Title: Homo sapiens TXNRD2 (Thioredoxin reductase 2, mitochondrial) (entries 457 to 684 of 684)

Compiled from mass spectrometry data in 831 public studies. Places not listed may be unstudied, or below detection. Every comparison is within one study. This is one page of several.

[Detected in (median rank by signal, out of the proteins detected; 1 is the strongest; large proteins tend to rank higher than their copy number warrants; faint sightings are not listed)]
  brain endothelial cells	rank 4200 of 8500 (1 study)
  iPSC-derived neural cells	rank 4200 of 8300 (1 study)
  bronchial epithelial cells (Homo sapiens with Severe acute respiratory syndrome-related coronavirus)	rank 3400 of 5400 (1 study)
  SH-SY5Y cells	rank 4000 of 7500 (12 studies, middle half 3200 to 4500)
  melanoma	rank 3900 of 7400 (2 studies, 3100 to 4800)
  A549-ACE2 cells (Homo sapiens with Severe acute respiratory syndrome coronavirus 2)	rank 3500 of 5700 (3 studies, 3100 to 3700)
  IMR-90 cells	rank 4000 of 7500 (1 study)
  SD-1 cells	rank 3500 of 5700 (1 study)
  AsPC-1 cells	rank 3400 of 5300 (2 studies, 2800 to 4000)
  MDA-MB-231 cells	rank 3600 of 6200 (9 studies, middle half 2800 to 4100)
  Ewing sarcoma cells	rank 4000 of 7300 (1 study)
  bronchial epithelial cells (Homo sapiens with Severe acute respiratory syndrome coronavirus 2)	rank 3400 of 5400 (1 study)
  intestinal organoid monolayers (Homo sapiens with microbial community)	rank 3700 of 6300 (1 study)
  white matter	rank 3800 of 6900 (1 study)
  SET-2 cells	rank 3600 of 5900 (1 study)
  A549-ACE2 cells	rank 3500 of 5700 (3 studies, 3000 to 3800)
  lymphoma cell lines	rank 4500 of 9100 (1 study)
  OCI-Ly1 cells	rank 4200 of 7900 (1 study)
  U-87 MG cells	rank 4200 of 7900 (2 studies, 2900 to 5500)
  COR-L24 cells	rank 4400 of 8500 (1 study)
  HUVEC-CS cells	rank 3600 of 5900 (1 study)
  D283 Med cells	rank 4600 of 9600 (1 study)
  Ishikawa cells	rank 3500 of 5400 (2 studies, 2600 to 4400)
  jejunal enteroids	rank 3900 of 6700 (1 study)
  BJ-5ta cells	rank 3900 of 6400 (1 study)
  osteoblasts	rank 4100 of 7100 (1 study)
  tonsil	rank 3400 of 5000 (1 study)
  synovial fibroblasts	rank 3700 of 6000 (1 study)
  A549-ACE2 cells (Homo sapiens with Severe acute respiratory syndrome-related coronavirus)	rank 3700 of 5700 (1 study)
  pelvis	rank 3600 of 5400 (1 study)
  kidney endothelial cells	rank 4500 of 8500 (1 study)
  SUM159PT cells	rank 3900 of 6400 (2 studies, 3800 to 4000)
  lentoid bodies	rank 4600 of 8700 (1 study)
  Jurkat cells	rank 4200 of 7500 (5 studies, 3200 to 5600)
  CD8+ CAR-T cells	rank 3900 of 6400 (1 study)
  K029A cells	rank 4000 of 6600 (1 study)
  fibroblasts (Homo sapiens with human cytomegalovirus)	rank 4000 of 6600 (1 study)
  head and neck squamous cell carcinoma tumor	rank 4700 of 9200 (1 study)
  GP2d cells	rank 4100 of 6700 (1 study)
  hippocampal graft (Homo sapiens with Mus musculus)	rank 4300 of 7600 (1 study)
  lung endothelial cells	rank 4600 of 8500 (1 study)
  vertebra	rank 3800 of 5700 (1 study)
  bone marrow mesenchymal stromal cells	rank 3900 of 5800 (1 study)
  iPSC-derived cardiac cells	rank 4200 of 6800 (1 study)
  NCI-H1568 cells	rank 4400 of 7200 (1 study)
  EGI-1 cells	rank 3900 of 5800 (1 study)
  induced pluripotent stem cells	rank 4600 of 8000 (7 studies, 1900 to 6000)
  MRC-5 cells (Homo sapiens with Simian adenovirus Y25 with Severe acute respiratory syndrome coronavirus 2)	rank 4000 of 5900 (1 study)
  hTERT RPE-1 cells	rank 4600 of 7800 (2 studies, 4200 to 5100)
  T-ALL cells	rank 4500 of 7500 (1 study)
  mesangial cells	rank 4400 of 6800 (1 study)
  SNU-C5 cells (Homo sapiens with Escherichia coli)	rank 5100 of 9100 (1 study)
  SW1463 cells	rank 4900 of 8600 (1 study)
  MRC-5 cells	rank 4100 of 5900 (1 study)
  SNU-C5 cells	rank 4800 of 8000 (1 study)
  embryonic stem cells	rank 5200 of 9300 (2 studies, 4600 to 5800)
  Flp-In 293 cells	rank 4800 of 7700 (1 study)
  HMy2.C1R cells	rank 4800 of 7700 (1 study)
  osteosarcoma cells	rank 4700 of 7100 (1 study)
  embryoid bodies	rank 4800 of 7200 (1 study)
  giant cell tumor of bone cells	rank 4800 of 7000 (1 study)

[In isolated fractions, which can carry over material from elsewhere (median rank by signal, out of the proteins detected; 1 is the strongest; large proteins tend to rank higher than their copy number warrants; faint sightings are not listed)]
  liver, mitochondria	rank 57 of 480 (1 study)
  K562 cells, mitochondria	rank 230 of 3100 (1 study)
  K562 cells, mitochondria soluble fraction	rank 230 of 2200 (1 study)
  cerebral cortex, sarkosyl-insoluble fraction	rank 220 of 1800 (1 study)
  Man-13 embryonic stem cells, culture medium	rank 300 of 2300 (1 study)
  cerebral cortex, insoluble fraction	rank 260 of 1200 (1 study)
  brain, sarkosyl-insoluble fraction	rank 400 of 2500 (1 study)
  liver, low-speed pellet	rank 520 of 3600 (1 study)
  fibroblasts, mitochondria	rank 490 of 2300 (1 study)
  HEK293T cells, mitochondria	rank 540 of 2800 (2 studies, 470 to 600)
  HEK293 cells, mitochondria	rank 650 of 3400 (3 studies, 460 to 1500)
  liver, RIPA-soluble fraction	rank 560 of 2200 (1 study)
  K562 cells, NP-40-soluble fraction	rank 1000 of 5400 (1 study)
  PC-3 cells, membranes	rank 1000 of 4600 (1 study)
  MDA-MB-231 cells, membranes	rank 1200 of 4300 (1 study)
  cerebral cortex, synaptoneurosomes	rank 1400 of 5400 (1 study)
  HEK293 cells, soluble fraction	rank 1200 of 4200 (1 study)
  angular gyrus, sarkosyl-insoluble fraction	rank 1700 of 7500 (1 study)
  glioblastoma cells, mitochondria-associated membranes	rank 1900 of 7500 (1 study)

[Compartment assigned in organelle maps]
  mitochondrion	U2OS cells, NCI-H1975 cells, NCI-H2009 cells, Flp-In 293 cells, MRC-5 cells, fibroblasts, HFFF2 cells, liver, HEK293 cells, SGBS adipocytes, THP-1 cells, A549 cells

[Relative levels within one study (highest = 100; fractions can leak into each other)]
  hCMEC/D3 cells plasma membrane 100, hCMEC/D3 cells crude membranes 90, HBMEC/ciB cells crude membranes 35, HBMEC/ciB cells plasma membrane 22
  SK-BR-3 cells 100, LCC2 cells 87, HCC1569 cells 67, HCC70 cells 67, down to BT-549 cells 46
  MDA-MB-453 cells 100, MDA-MB-468 cells 74, SUM185PE cells 72, HCC1599 cells 69, down to HCC2157 cells 34
  hepatocytes 100, Kupffer cells 10, liver sinusoidal endothelial cells 3, hepatic stellate cells 2
  foreskin fibroblasts 100, induced pluripotent stem cells 29, embryoid bodies 27
  HT-29 cells 100, RKO cells 33, induced pluripotent stem cells 8
  foreskin fibroblasts 100, embryoid bodies 44, embryonic stem cells 44
  Kasumi-1 cells 100, OCI-AML2 cells 64, HL-60 cells 61, OCI-AML3 cells 60, down to UT-7 cells 8
  SK-MEL-3 cells 100, RPMI-7951 cells 61, SH-4 cells 55, G-361 cells 54, down to SK-MEL-1 cells 31
  COG-LL-394h cells 100, MHH-CALL-4 cells 84, TMD5 cells 83, Kasumi-10 cells 77, down to KARPAS-45 cells 25
  SU.86.86 cells 100, TT cells 62, KYSE-270 cells 40, COR-L24 cells 17
  HUVEC 100, iPSC-derived endothelial cells 34, induced pluripotent stem cells 10
  CAL-33 cells 100, HEK293T cells 85, SK-N-AS cells 72, Jurkat cells 25
  SNU-182 cells 100, HuH-1 cells 70, HepG2 cells 40, PLC/PRF/5 cells 35, down to SNU-387 cells 8
  K562 cells 100, NCI-H2030 cells 72, SK-MEL-2 cells 66, MCF7 cells 39, down to Jurkat cells 17
  HPAC cells 100, MIA PaCa-2 cells 84, Panc 10.05 cells 59, PANC-1 cells 38, down to AsPC-1 cells 30
  LNCaP cells 100, HepG2 cells 16, MCF7 cells 13, K562 cells 12, down to Jurkat cells 1
  SNU-182 cells 100, HuH-1 cells 70, HepG2 cells 40, PLC/PRF/5 cells 35, down to PH5CM-LTb1 cells 4
  NCI-H1437 cells culture medium 100, NCI-H23 cells culture medium 35, NCI-H1975 cells culture medium 35
  NBL-S cells 100, SH-SY5Y cells 58, NLF cells 45
  astrocytes 100, GIN31 cells 95, GIN8 cells 85, GIN28 cells 45
  CaOV3 cells 100, NIH:OVCAR-3 cells 62, KURAMOCHI cells 53, OVSAHO cells 53, down to JHOC-5 cells 33
  K562 cells 100, NOMO-1 cells 33, MOLM-16 cells 22
  MCF10A cells 100, MDA-MB-231 cells 29, BT-549 cells 23
  fractions of HEK293T cells: whole 100, SEC61b-positive ER membrane vesicles 34, microsomes 23

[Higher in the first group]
  human 1BR3-hTERT immortalized fibroblasts | 6 Gy irradiation (48 h) vs untreated, in PBRM1 knockout cells | 1.5x (n=2)
  human 22Rv1 prostate cancer cells vs human RWPE-1 benign prostate epithelial cells | 22Rv1 prostate cancer cells vs benign RWPE-1 cells, both in MEM | 4.4x (n=3)
  human A549 cells | PR8 wild-type influenza A virus infection vs mock | 2.1x (n=6)
  human CHLA-25 Ewing sarcoma cells with doxycycline-inducible EWSR1-ERG shRNA | doxycycline-induced EWSR1-ERG knockdown vs untreated | 4.1x (n=3)
  10-week cortical organoids differentiated from human induced pluripotent stem cells vs human induced pluripotent stem cells (UCLiOO017-A-1 line) | cortical organoids (IDMA medium) vs undifferentiated iPSCs | 2.4x (n=3)
  10-week cortical organoids differentiated from human induced pluripotent stem cells vs human induced pluripotent stem cells (UCLiOO017-A-1 line) | cortical organoids (BrainPhys medium) vs undifferentiated iPSCs | 4.2x (n=3)
  normal human dermal fibroblasts cultured in vitro | conversion into adipocyte-like cells vs non-converted fibroblasts | 2x (n=6)
  human neocortex-derived neuroepithelial stem cell cultures | 30 days of differentiation vs undifferentiated stem cells | 3.9x (n=3)
  human neocortex-derived neuroepithelial stem cell cultures | 60 days of differentiation vs undifferentiated stem cells | 5.7x (n=3)
  human neocortex-derived neuroepithelial stem cell cultures | 90 days of differentiation vs undifferentiated stem cells | 5.7x (n=3)
  human neocortex-derived neuroepithelial stem cell cultures | 120 days of differentiation vs undifferentiated stem cells | 6x (n=2)
  adipocytes differentiated in culture from stromal vascular fraction cells of human subcutaneous adipose tissue | rosiglitazone vs solvent control | 5.6x (n=7)
  conditioned medium of human DiFi colorectal cancer cells | 3D bioreactor vs 2D plate culture, exomeres | 3.9x (n=3)
  human EW-7 Ewing sarcoma cells with doxycycline-inducible EWSR1-FLI1 shRNA | doxycycline-induced EWSR1-FLI1 knockdown vs untreated | 1.7x (n=3)
  human GSC456 glioblastoma stem cells | YRDC knockdown vs control knockdown, both in high threonine medium | 1.4x (n=4)
  human HEK293 cells | MRPS27 knockout vs wild type | 1.5x (n=4)
  human HEK293T cells | chronic heat stress 39 °C for 1 day vs 37 °C, wild type | 1.5x (n=3)
  human HEK293T cells | ATP5PD knockout vs wild type | 1.6x (n=3)
  human HMC3 microglial cells | narciclasine (24 h) vs DMSO | 1.5x (n=3)
  human HMC3 microglial cells | Torin2 (24 h) vs DMSO | 2.1x (n=3)
  human HT-1080 fibrosarcoma cells | miR-940 overexpression vs control pre-miR transfection | 1.9x (n=4)
  human imBMEP-A immortalized bone marrow erythroid progenitor cells | day 7 vs day 0 of differentiation | 4.8x (n=8)
  NP-40-soluble fraction of human IMR90 lung fibroblasts | replicative senescent vs proliferative | 1.6x (n=4)
  NP-40-soluble fraction of human IMR90 lung fibroblasts | replicative senescent vs proliferative, both ATP-supplemented | 1.5x (n=4)
  total lysate of human IMR90 lung fibroblasts | replicative senescent vs proliferative | 1.6x (n=4)
  proliferative early-passage human IMR90 lung fibroblasts | Inflachromene (5 days) vs untreated | 1.7x (n=3)
  proliferative early-passage human IMR90 lung fibroblasts | serum starvation (0.01% FBS, 1 day) vs complete medium | 1.5x (n=3)
  human iPSC-derived cardiomyocytes | day 60 vs day 5 of maturation, wild type | 11x (n=3)
  human iPSC-derived cardiomyocytes | day 60 vs day 5 of maturation, cTnC D65A mutant | 7.1x (n=3)
  human induced pluripotent stem cells differentiated into keratinocytes in culture | day 17 of differentiation vs day 0 | 3.1x (n=5)
  human Ff-I01 iPSCs differentiated into hepatocyte-like cells in 2D culture | day 11 of differentiation vs day 0 iPSCs | 1.3x (n=3)
  human Ff-I01 iPSCs differentiated into hepatocyte-like cells in 2D culture | day 13 of differentiation vs day 0 iPSCs | 1.7x (n=3)
  human Ff-I01 iPSCs differentiated into hepatocyte-like cells in 2D culture | day 17 of differentiation vs day 0 iPSCs | 2.7x (n=2)
  human Ff-I01 iPSCs differentiated into hepatocyte-like cells in 2D culture | day 21 of differentiation vs day 0 iPSCs | 2.2x (n=3)
  human K562 cells with SNORD127 gene inactivated | PMA vs untreated, in SNORD127-inactivated cells | 2.3x (n=3)
  human K562 cells with SNORD98 gene inactivated | PMA vs untreated, in SNORD98-inactivated cells | 2.1x (n=4)
  human K562 cells with SNORD91A gene inactivated | PMA vs untreated, in SNORD91A-inactivated cells | 2.9x (n=4)
  human K562 chronic myeloid leukemia cells and their imatinib-resistant derivative ImR | imatinib-resistant ImR vs parental K562, both drug-free | 1.5x (n=4)
  human K562 chronic myeloid leukemia cells and their imatinib-resistant derivative ImR | imatinib vs untreated in K562 | 1.3x (n=4)
  immortalized human KM155C25 skeletal muscle satellite cells | differentiation day 1 (24 h) vs proliferating myoblasts (day -1) | 1.4x (n=3)
  immortalized human KM155C25 skeletal muscle satellite cells | differentiation day 2 (48 h) vs proliferating myoblasts (day -1) | 1.5x (n=3)
  immortalized human KM155C25 skeletal muscle satellite cells | differentiation day 3 (72 h) vs proliferating myoblasts (day -1) | 1.4x (n=3)
  immortalized human KM155C25 skeletal muscle satellite cells | differentiation day 4 (96 h) vs proliferating myoblasts (day -1) | 1.5x (n=3)
  RIPA-insoluble protein fraction of human liver tissue | severe alcohol-related hepatitis vs alcohol-related cirrhosis | 2.1x (n=11)
  human LNCaP prostate cancer cells vs human RWPE-1 benign prostate epithelial cells | LNCaP prostate cancer cells vs benign RWPE-1 cells, both in MEM | 5.4x (n=3)
  human MCF7 breast cancer cells | STARD7 shRNA knockdown vs control shRNA | 1.8x (n=3)
  human MDA-MB-231 breast cancer cells | palbociclib (7 days) vs DMSO, in serum-containing medium | 1.5x (n=2)
  human MDA-MB-231 breast cancer cells | palbociclib (7 days) vs DMSO, serum-free medium for the last 24 h | 1.4x (n=3)
  serum-free culture medium of human MDA-MB-231 breast cancer cells | palbociclib (7 days) vs DMSO | 1.4x (n=3)
  human MM.1S multiple myeloma cells | pomalidomide (24 h) vs DMSO | 1.3x (n=2)
  human MM.1S multiple myeloma cells | YKL-06-102 (24 h) vs DMSO | 1.5x (n=2)
  human MOLM-14 acute myeloid leukemia cells | 100 nM crenolanib vs DMSO control | 1.3x (n=3)
  human PANC-1 pancreatic cancer cells | RMC-7977 (24 h) vs DMSO | 1.6x (n=3)
  human PANC-1 pancreatic cancer cells | RMC-7977 (168 h) vs DMSO | 1.8x (n=3)
  pancreatic cells differentiated in vitro from human embryonic stem cell line HUES8 | day 59 duct-like organoids vs day 13 pancreatic progenitors | 2.1x (n=3)
  human PaTu-8988T pancreatic cancer cells | 5 uM brequinar (24 h) vs DMSO | 1.3x (n=3)
  human prostate cancer cells | PDIA1 knockdown vs scrambled control | 2.9x (n=5)
  human ReNcell neural stem cells differentiated into neurons | day 8 vs day 0 of neuronal induction, 2D culture | 1.5x (n=2)
  human ReNcell neural stem cells differentiated into neurons | day 18 vs day 0 of neuronal induction, 2D culture | 1.5x (n=2)
  human ReNcell neural stem cells differentiated into neurons | day 8 vs day 0 of neuronal induction, 3D culture | 1.5x (n=2)
  human SH-SY5Y neuroblastoma cells | heterozygous USP7 knockout vs wild type, differentiated | 1.5x (n=3)
  human SH-SY5Y neuroblastoma cells | differentiated vs undifferentiated, wild type | 2.9x (n=3)
  human SH-SY5Y neuroblastoma cells | retinoic acid in 10% FBS for 6 days vs undifferentiated | 1.8x (n=3)
  human SH-SY5Y neuroblastoma cells | differentiation for 10 days vs undifferentiated, wild type | 2.2x (n=3)
  human SW620 colorectal adenocarcinoma cells vs human SW480 colorectal adenocarcinoma cells | SW620 vs SW480 cells | 1.4x (n=3)
  PMA-differentiated human THP-1 macrophages | MVA infection (12 h) vs mock-infected (12 h) | 1.4x (n=2)
  PMA-differentiated human THP-1 macrophages | MVA infection with cytosine arabinoside (12 h) vs mock-infected (12 h) | 1.4x (n=2)
  PMA-differentiated human THP-1 macrophages vs human THP-1 cells | PMA-differentiated M0 macrophages vs undifferentiated THP-1 monocytes | 2.2x (n=3)
  human WaGa Merkel cell carcinoma cells | TA shRNA knockdown vs no knockdown, both with doxycycline for 9 days | 1.6x (n=3)

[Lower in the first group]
  human BT-549 breast cancer cells vs human MCF-10A breast epithelial cells | BT-549 triple-negative breast cancer cells vs non-tumorigenic MCF-10A cells | 4.2x (n=9)
  human C3A hepatocellular carcinoma cells | 3D culture vs 2D culture | 2x (n=3)
  engineered cardiac microtissues from human embryonic stem cell-derived cardiomyocytes and fibroblasts | hESC-macrophage engraftment vs no macrophages, day 3 | 1.6x (n=7)
  primary chronic lymphocytic leukemia B cells from peripheral blood of patients, cultured ex vivo | 48 h after BCR stimulation vs before stimulation | 2x (n=6)
  primary chronic lymphocytic leukemia B cells from peripheral blood of patients, cultured ex vivo | 96 h after BCR stimulation vs before stimulation | 1.8x (n=6)
  colorectal carcinoma tissue vs colorectal adenoma tissue | colorectal cancer vs adenoma | 1.5x (n=30)
  microdissected parenchymal regions of pancreas from pancreatic ductal adenocarcinoma patients | neoplastic parenchyma vs histologically healthy acinar parenchyma | 1.6x (n=9)
  human HT-1080 fibrosarcoma cells | elesclomol with CuCl2 vs vehicle (DMSO) | 1.4x (n=3)
  human induced pluripotent stem cells 201B7 vs human dermal fibroblasts HDF1388 in culture | iPSC 201B7 vs parental dermal fibroblasts | 5.9x (n=3)
  human induced pluripotent stem cells differentiated into keratinocytes in culture | passage 0 vs day 17 of differentiation | 1.5x (n=5)
  human Ff-I01 iPSCs differentiated into hepatocyte-like cells in 2D culture | day 4 of differentiation vs day 0 iPSCs | 1.9x (n=2)
  liver tissue from patients with hepatocellular carcinoma | hepatocellular carcinoma tumor vs adjacent non-tumor tissue | 2.2x (n=124)
  liver tissue of hepatocellular carcinoma patients | hepatocellular carcinoma tumor vs matched adjacent non-tumor tissue | 2x (n=8)
  formalin-fixed paraffin-embedded liver tissue from patients with hepatocellular carcinoma | lymphocyte-rich hepatocellular carcinoma vs adjacent normal tissue | 1.8x (n=13)
  RIPA-soluble protein fraction of human liver tissue | severe alcohol-related hepatitis vs healthy liver | 1.5x (n=11)
  early-stage non-small cell lung cancer tumours | squamous cell carcinoma vs adenocarcinoma | 1.4x (n=32)
  human MCF-7 breast cancer cells | FGF2 (24 h) vs control | 1.5x (n=3)
  human MDA-MB-231 triple-negative breast cancer cells | TR-57 (150 nM, 48 h) vs DMSO vehicle | 2.2x (n=11)
  human MDA-MB-231 breast cancer cells vs human MCF-10A breast epithelial cells | MDA-MB-231 triple-negative breast cancer cells vs non-tumorigenic MCF-10A cells | 3.4x (n=9)
  mitochondria isolated from human MOLM-13 Cas9-expressing leukemia cells | COX4I1 sgRNA vs control sgRNA | 1.5x (n=3)
  formalin-fixed paraffin-embedded pancreas tissue from people | pancreatoblastoma vs normal | 2.2x (n=9)
  formalin-fixed paraffin-embedded pancreas tissue from people | pancreatic ductal adenocarcinoma vs normal | 2.9x (n=9)
  human induced pluripotent stem cell-derived retinal pigment epithelium monolayers | 48 h after enzymatic dissociation vs undissociated monolayer | 1.4x (n=3)
  full-thickness skin biopsies from leg wounds of healthy older adults | 2 days after wounding vs 1 day after wounding | 1.9x (n=14)
  full-thickness skin biopsies from leg wounds of healthy older adults | 7 days after wounding vs 1 day after wounding | 2.6x (n=14)
  human U251 glioblastoma cells under continuous temozolomide treatment | temozolomide for 6 days vs untreated | 1.7x (n=5)
  human U-2 OS osteosarcoma cells | CPSF6 knockdown vs non-silencing control, both at 37 °C | 1.6x (n=4)
  human U-2 OS osteosarcoma cells | CPSF6 knockdown vs non-silencing control, both at 32 °C | 1.8x (n=4)
  human U-2 OS osteosarcoma cells | CPSF6 knockdown vs non-silencing control, both at 39 °C | 1.6x (n=4)

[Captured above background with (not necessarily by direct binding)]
  streptavidin pull-downs of mitochondrial fractions from human cultured cells expressing TurboID (BF) fusions | NDUFA9 pull-down vs mitochondrial-targeted control, empty vector, DMSO | 2.3x (n=3)

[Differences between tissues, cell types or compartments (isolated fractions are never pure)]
  extracellular vesicles isolated by density gradient from postmortem brain tissue of individuals with Alzheimer's disease | density fraction 7 (mitochondria-enriched EVs) vs fraction 4 (endo-lysosomal-enriched EVs) | 7.5x higher (n=8)
  extracellular vesicles isolated by density gradient from postmortem brain tissue of individuals with Alzheimer's disease | density fraction 8 vs fraction 1 | 15x higher (n=5)
  Homo sapiens CD4+ T cells | membrane/organelle fraction vs cytosol, resting cells | 6.3x higher (n=3)
  Homo sapiens | cultured fibroblasts vs cultured keratinocytes | 5.8x higher (n=5)
  conditioned medium of human DiFi colorectal cancer cells | exomeres vs extracellular vesicle pellet, 3D culture | 6.9x higher (n=3)
  Homo sapiens | fibroblasts vs iPSCs | 3.5x higher (n=3)
  Homo sapiens | foreskin fibroblasts vs H9 embryonic stem cells | 1.6x higher (n=3)
  Homo sapiens | foreskin fibroblasts vs HS980 embryonic stem cells | 2.2x higher (n=3)
  Homo sapiens plasma membrane | HBMEC/ciB vs hCMEC/D3 plasma membrane | 3.2x lower (n=3)
  Homo sapiens HEK293F cells | nuclear fraction vs cytoplasmic fraction | quantified only in cytoplasm input (n=4)
  human HEK293T cells expressing cleavable epitope-tagged SEC61b | microsomes vs cell lysate | 4.5x lower (n=3)
  Homo sapiens | hepatic stellate cells vs hepatocytes | 53x lower (n=3)
  Homo sapiens | HepG2 cells vs PH5CH hepatocytes | 4x higher (n=3)
  Homo sapiens | HT-29 cells vs iPSCs | 13x higher (n=3)
  Homo sapiens | HUVECs vs iPSCs | 10x higher (n=3)
  Homo sapiens | hiPS cells vs HEK293 cells, both carrying inducible KRAB-dCas9 | 12x lower (n=3)
  Homo sapiens | KURAMOCHI vs CAOV3 cells | 1.8x lower (n=6)
  Homo sapiens | liver sinusoidal endothelial cells vs hepatocytes | 38x lower (n=3)
  Homo sapiens | PC3 vs 22RV1 cells, both vehicle controls in full medium | 2.7x lower (n=2)
  Homo sapiens | RKO cells vs iPSCs | 4.2x higher (n=3)
  Homo sapiens | SCC-25 cells vs HSC-6 cells | 5.4x lower (n=3)
  Homo sapiens | skull vs vertebra | 1.5x higher (n=15)

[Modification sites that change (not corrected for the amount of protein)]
  K172 acetylation (Q9NNW7): human HAP1 cells | HDAC3 knockout with catalytically inactive HDAC3 vs wild type | 1.5x lower (n=3)